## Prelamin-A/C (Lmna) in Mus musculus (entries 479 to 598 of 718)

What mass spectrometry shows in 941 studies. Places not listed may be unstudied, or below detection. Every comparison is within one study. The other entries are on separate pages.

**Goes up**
- secreted proteins in concentrated culture supernatant of mouse 9091 pancreatic cancer cells | trametinib plus nintedanib (3 days) vs untreated | 3.4x (n=3)
- secreted proteins in concentrated culture supernatant of mouse 9091 pancreatic cancer cells | trametinib plus nintedanib (7 days) vs untreated | 4.6x (n=3)
- adipocyte-derived extracellular vesicles from epididymal white adipose tissue of male C57BL/6J mice, isolated by ultracentrifugation | obese vs lean mice, ultracentrifugation-isolated AdEVs | 2.4x (n=4)
- aortic arch of 10-week-old mice (formalin-fixed, paraffin-embedded) | LmnaG609G/G609G progeria (Mmp13+/+) vs wild type | 1.7x (n=5)
- primary B cells from mouse lymph nodes | MYCi361 vs untreated, both activated | 2.1x (n=3)
- mouse bEnd.3 brain endothelial cells | few-layer graphene (10 ug/mL, 24 h) vs untreated | 1.6x (n=5)
- blastocysts from C57BL/6J female x PWK/PhJ male mice, cultured in vitro from 8-cell embryos vs full-grown oocytes of C57BL/6J female mice | blastocyst vs full-grown oocyte | 4.6x (n=2)
- single pre-implantation mouse embryos | mTOR inhibitor (5 days) vs normal E4.5 | 1.8x (n=4)
- membrane fraction of bone marrow cells from INR leukemic mice cultured ex vivo | methyl beta-cyclodextrin (24 h) vs vehicle | 1.6x (n=3)
- brain of C57BL/6J mice | 4 weeks vs 1 week of age | 1.7x (n=9)
- bronchoalveolar lavage fluid of mice after intratracheal instillation | carbon black (162 µg, day 1) vs vehicle control | quantified only in carbon black day 1 (n=3)
- primary CD4+ T cells from mice transduced with an empty vector | CD3/CD28 activation for 48 h vs non-stimulated, empty vector | 2.4x (n=4)
- mouse CD8 T cells activated and expanded in culture for 8 days | Dot1l knockout vs wild type | 6x (n=4)
- mouse CD8 T cells activated and expanded in culture for 8 days | SGC-0946 vs DMSO | 5.4x (n=4)
- mouse embryonic fibroblasts and early iPSC colonies during reprogramming with Yamanaka factors | CYLD-deficient vs wild-type, day 3 of reprogramming | 1.7x (n=3)
- cortex of E15.5 mouse embryos | Yamanaka factor induction (i4F-NES) vs control | 9.7x (n=4)
- immortalized mouse embryonic fibroblasts | Clpp knockout plus Lonp1 knockdown vs control | 1.5x (n=3)
- mouse E14Tg2a embryonic stem cells | serum/LIF steady state vs 2iL ground state | 3.1x (n=3)
- mouse E14Tg2a embryonic stem cells | epiblast-like stem cells (72 h) vs 2iL ground state | 1.6x (n=3)
- mouse E14Tg2a embryonic stem cells | 2iL to serum/LIF for 1 day vs 2iL | 2.2x (n=3)
- mouse E14Tg2a embryonic stem cells | 2iL to serum/LIF for 3 days vs 2iL | 2.2x (n=3); this study has 2 more such comparisons
- epididymal visceral white adipose tissue of mice | 8 weeks high-fat diet vs 8 weeks regular chow | 1.7x (n=5)
- epididymal visceral white adipose tissue of mice | 4 weeks high-fat diet then 4 weeks chow vs 8 weeks regular chow | 2.7x (n=5)
- heart tissue of mice | heterozygous Chchd10 mutant knock-in vs wild type | 1.6x (n=4)
- hearts of mice | AAV wild-type Rbm20 vs PBS, in wild-type mice | 1.3x (n=4)
- hearts of mice | Rbm20-R636Q homozygous (DCM) vs wild type, both given PBS | 1.3x (n=4)
- organotypic hippocampal slice cultures from C57BL/6 mouse pups | Sindbis-eGFP vector (72 h) vs PBS injection | quantified only in Sindbis 72 h (n=6)
- kidney of adult mice | unilateral ureteral obstruction vs sham operation | 3.3x (n=5)
- leukemia stem cell-enriched GFP+Kit+ bone marrow cells from mice transplanted with LSK cells transduced with an oncogene | AML1-ETO-driven vs MLL-AF9-driven leukemia | 9.2x (n=4)
- livers of adult female mice after 24 h fasting | hepatocyte Tsc1 knockout with RagA GTP vs wild type | 1.7x (n=4)
- CD11b-positive microglia isolated from cerebrum of mice | APP NL-G-F knock-in vs wild type, 12 months old | 3.2x (n=3)
- oocyte-like cells (mini-oocytes) induced in culture from mouse embryonic stem cells vs fully grown oocytes collected from ovaries of mice | 8F mini-oocytes (day 21) vs in vivo fully grown oocytes | 1.5x (n=3)
- primary hepatocytes isolated from liver of adult male C57BL/6NTac mice and 2D-cultured vs liver of adult male C57BL/6NTac mice | 24 h 2D culture of primary hepatocytes vs whole liver | 1.9x (n=8)
- neural retina of mice | AdipoR1 knockout vs wild type | 1.5x (n=6)
- retinas of young adult C57BL/6J mice raised in the dark until P28 then in cyclic light | rd10 retinal degeneration vs wild type | 1.7x (n=6)
- right ventricle of mice | Pkp2 conditional knockout vs control | 1.3x (n=5)
- laser-microdissected type I fibers of soleus and tibialis anterior muscle from mice | homozygous R349P desmin knock-in vs wild type, type I fibers | 2.4x (n=3)
- laser-microdissected type IIa fibers of soleus and tibialis anterior muscle from mice | homozygous R349P desmin knock-in vs wild type, type IIa fibers | 3.4x (n=3)
- testis of 11-month-old male mice | human aromatase overexpression (AROM+) vs wild type | 3.6x (n=3)

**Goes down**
- conditioned medium of lethally irradiated mouse 3T3-J2 fibroblast feeder cells | low-quality vs standard-quality feeder layer, medium at 16 h | 2.5x (n=3)
- aorta segments of adult male Ldlr-/- mice | angiotensin II infusion vs saline | 1.6x (n=48)
- primary B cells from mouse lymph nodes | activated vs naive | 3x (n=3)
- splenic CD23+ B cells from mice, purified and stimulated in vitro | TLR9 ligand added vs none, in wild-type B cells stimulated with anti-IgM and anti-CD40 | 1.4x (n=4)
- B cells purified from lymph nodes of adult C57BL/6 mice | anti-IgM (40 h) vs naive | 14x (n=3)
- B cells purified from lymph nodes of adult C57BL/6 mice | anti-IgM + anti-CD40 (40 h) vs naive | 3.5x (n=3)
- B cells purified from lymph nodes of adult C57BL/6 mice | anti-IgM + anti-CD40 + IL-4 (40 h) vs naive | 12x (n=3)
- B cells purified from lymph nodes of adult C57BL/6 mice | anti-IgM + IL-4 (40 h) vs naive | 9x (n=3)
- FACS-sorted blood progenitor cells from mice | GATA-2 -77 enhancer mutant vs wild type | 2.8x (n=3)
- membrane fraction of bone marrow cells from INR leukemic mice co-cultured with bone marrow endothelial cells | Compound 27 Elovl1 inhibitor (7 days) vs vehicle | 2.9x (n=3)
- inflammatory monocytes isolated from bone marrow of mice | St8sia4 knockout vs wild type | 1.9x (n=4)
- sorted CD45-intermediate B220-intermediate IgM-negative pro- and pre-B cell precursors from bone marrow of mice | leukemia with heterozygous mutant IL7R vs control pro/pre-B cells | 2.1x (n=3)
- brown adipose tissue of mice | 12 weeks high-fat diet vs chow diet, in wild type | 1.8x (n=4)
- naive CD4 T cells sorted from lymph nodes of mice | 24 h anti-CD3/CD28 activation vs resting, wild type | 5.2x (n=3)
- primary CD4+ T cells from mice transduced with a Foxk1 vector vs primary CD4+ T cells from mice transduced with an empty vector | FOXK1 overexpression vs empty vector, both activated with CD3/CD28 for 48 h | 2.1x (n=4)
- anti-CD3-activated CD8 T cells from spleens of OT-I/Cas9 mice, expanded in culture | Tmed10 knockout vs non-targeting control sgRNA | 1.7x (n=6)
- CD8+ T cells from wild-type mice | CD3/CD28 stimulation for 48 h vs not stimulated, Foxk1 knockout | 6.5x (n=4)
- mouse embryonic fibroblasts and early iPSC colonies during reprogramming with Yamanaka factors | day 3 vs day 0 of reprogramming, wild-type | 1.9x (n=3)
- mouse embryonic fibroblasts and early iPSC colonies during reprogramming with Yamanaka factors | day 3 vs day 0 of reprogramming, CYLD-deficient | 1.9x (n=3)
- mouse embryonic stem cells (E14TG2a) differentiated towards epiblast-like cells | 72 h of epiblast-like cell induction vs untreated | 3.2x (n=4)
- 46C mouse embryonic stem cells | 2i + LIF medium vs serum + LIF medium | 2.6x (n=2)
- epiblast-like cells differentiated for 48 h from mouse J1 embryonic stem cells vs naive mouse J1 embryonic stem cells cultured in 2i/LIF | epiblast-like cells (48 h differentiation) vs naive embryonic stem cells, both wild type | 2.7x (n=3)
- mouse embryonic stem cell-derived gastruloids | 48 h vs 0 h | 5.5x (n=3)
- mouse embryonic stem cell-derived gastruloids | 72 h vs 0 h | 20x (n=3)
- mouse embryonic stem cell-derived gastruloids | 96 h vs 0 h | 14x (n=3)
- mouse embryonic stem cell-derived gastruloids | 120 h vs 0 h | 28x (n=3)
- ultrapure mitochondria isolated from hearts of 17-week-old mice | Ssbp1 knockout vs control | 2.2x (n=5)
- immortalized mouse macrophages (wild type) | LPS (24 h) vs untreated | 1.7x (n=3)
- immortalized mouse macrophages with CRISPR MARCKS knockout | LPS (24 h) vs untreated, in MARCKS knockout cells | 1.6x (n=3)
- intestinal epithelial cells isolated from the colon of mice | wild-type Citrobacter rodentium infection vs uninfected | 1.6x (n=2)
- liver tissue of adult male C57BL/6N mice on a chow diet | IMT vs vehicle, both on a chow diet | 1.5x (n=3)
- liver tissue of adult male C57BL/6N mice on a high-fat diet | IMT vs vehicle, both on a high-fat diet | 1.5x (n=3)
- lung tissue of mice | bleomycin vs saline, in Vcan heterozygous mice | 1.5x (n=3)
- acutely isolated (CD11b MACS) microglia from mice | Cln3Δex7/8 homozygous vs control, at 3 months of age | 1.5x (n=5)
- purified monocytic myeloid-derived suppressor cells differentiated ex vivo from bone marrow of C57BL/6 mice vs ex vivo differentiated bone marrow-derived myeloid cells of C57BL/6 mice cultured in B16F0-MCSF conditioned medium | monocytic MDSC vs TAM | 4x (n=3)
- naive CD4+ T cells purified from spleens of mice | 24 h activation with anti-CD3/CD28 vs resting, young mice | 23x (n=3)
- neural stem cells differentiated in culture from mouse E14 embryonic stem cells | Mettl9 knockout vs wild type | 1.5x (n=3)
- oocytes isolated from mouse ovaries | postnatal day 15 vs day 10 | 1.6x (n=6)
- serum-free conditioned medium of mouse RAW264.7 macrophage cells | DMXAA (4 h) vs DMSO | 3.3x (n=3)
- serum-free culture medium (secretome) of mouse RAW264.7 macrophages | repeated LPS stimulation (LPS-tolerant) vs untreated | 1.9x (n=4)
- phagosomes isolated from RAW264.7 mouse macrophages | IFN-γ activation vs resting | 1.9x (n=3)
- flow-sorted splenic CD4+ T cells from Plasmodium chabaudi-infected mice at day 6 of infection | activated (CD11a-positive) vs control (CD11a-negative) CD4+ T cells, in P2rx7 knockout mice | quantified only in P2rx7-/- control (n=3)

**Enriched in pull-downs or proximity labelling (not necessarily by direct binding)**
- streptavidin pull-downs of V5-FZD4-BioID from mouse bEnd.3 brain endothelial cells vs streptavidin pull-downs of GFP-BioID from mouse bEnd.3 brain endothelial cells | FZD4-BioID pull-down vs GFP-BioID pull-down | 2.9x (n=2)
- pull-downs with recombinant human FLNc domains from lysates of differentiated mouse C2 myotubes | FLNc d18-21 pull-down vs FLNc d1-3 pull-down | 6.7x (n=5)
- anti-HA pull-downs from nuclear extracts of mouse E14TG2a embryonic stem cells | 3xHA-E2F6 pull-down vs control pull-down | 6.1x (n=5)
- streptavidin pull-downs of BirA*-fusion proximity labeling in mouse embryonic fibroblasts (MEFs) | BirA*-Roquin-1 pull-down vs BirA* alone | 6.2x (n=4)
- streptavidin pull-downs of EdU-labelled DNA-bound proteins from murine polyomavirus-infected C57 mouse embryonic fibroblasts | EdU pulse vs DMSO control, harvested immediately | 2.5x (n=5)
- streptavidin pull-downs of EdU-labelled DNA-bound proteins from murine polyomavirus-infected C57 mouse embryonic fibroblasts | EdU pulse-chase (2 h) vs DMSO control with 2 h chase | 8.5x (n=5)
- anti-GFP pull-downs from mouse fibroblasts expressing EGFP-tagged bait | EGFP-Fis1 pull-down vs EGFP-OMP25 pull-down | 7.2x (n=3)
- hearts of adult mice | anti-Yap IP vs IgG control IP | 2.6x (n=8)
- immunoprecipitates from liver nuclear extracts of mice | anti-PER2 immunoprecipitation from wild-type vs Per1/2 knockout extract | 3.6x (n=2)
- GST pull-downs from nuclear extracts of livers of adult male C57BL/6N mice | GST-Zfp697 pull-down vs GST alone | 4x (n=3)
- nucleic acid affinity pull-downs from lysates of mouse RAW 264.7 macrophages | poly(A:U) vs poly(U) | 2.6x (n=4)
- nucleic acid affinity pull-downs from lysates of mouse RAW 264.7 macrophages | 5' cap1 ssRNA vs 5' hydroxyl ssRNA | 17x (n=4)
- anti-inceptor immunoprecipitates from testis of adult wild-type mice vs anti-IgG isotype control immunoprecipitates from testis of adult wild-type mice | inceptor antibody IP vs isotype control IP | 3.3x (n=6)

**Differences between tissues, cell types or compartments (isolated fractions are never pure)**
- extracellular vesicles from mouse 4T1 breast cancer cells | MoVes vs small EVs | 2.6x lower (n=3)
- extracellular vesicles from mouse 4T1 breast cancer cells | MoVes vs large EVs | 10x lower (n=3)
- Mus musculus | brain capillary fraction vs whole brain lysate | 4.2x higher (n=4)
- Mus musculus | isolated brain endothelial cells vs full brain tissue | 14x higher (n=4)
- Mus musculus | cerebellum vs frontal cortex | 1.6x higher (n=8)
- Mus musculus | GFP-positive interneurons vs GFP-negative cells, both sham | 3.5x lower (n=6)
- Mus musculus | dorsal spinal cord vs dorsal root ganglia | 4.7x lower (n=6)
- Mus musculus | hippocampus vs cerebral cortex | 1.5x lower (n=16)
- laser-capture microdissected regions of mouse small intestine | crypt region (Paneth cell-enriched) vs smooth muscle | 4x lower (n=3)
- Mus musculus | kidney vs brain | 1.7x higher (n=2)
- heart tissue of mice | left atrium vs left ventricle | 1.5x higher (n=3)
- Mus musculus | Lgr5-high cells vs Lgr5-low cells | 1.5x lower (n=12)
- Mus musculus | liver vs brain | 1.6x higher (n=2)
- Mus musculus | lung vs kidney | 82x higher (n=3)
- Mus musculus membranes | lung vs liver | 6.5x higher (n=3)
- Mus musculus nuclear extract | lung vs liver, ZT10 | 3x higher (n=3)
- mouse neural stem cells | nucleus vs whole cell input | 1.5x higher (n=4)
- mouse neural stem cells | nucleus vs cytosol | 12x higher (n=4)
- Mus musculus | sorted mast cells vs total peritoneal exudate cells | 2.2x higher (n=6)
- Mus musculus | preCFU-E vs preMegE, both wild type | 1.7x higher (n=3)
- Mus musculus | outer nuclear layer vs photoreceptor segments, in control mice | 1.6x lower (n=6)
- heart tissue of mice | right atrium vs right ventricle | 1.7x higher (n=3)
- myosin-heavy-chain-immunolabeled, laser-microdissected skeletal muscle fibers from soleus and tibialis anterior of wild-type mice | type IIb vs type I fibers | 1.7x lower (n=15)
- myosin-heavy-chain-immunolabeled, laser-microdissected skeletal muscle fibers from soleus and tibialis anterior of wild-type mice | type IIx vs type IIb fibers | 2.4x higher (n=13)
- soleus muscle of mice, dissected into parts | tendon vs central muscle | 3.4x higher (n=4)
- soleus muscle of mice, dissected into parts | tendon vs muscle-tendon junction | 2.6x higher (n=4)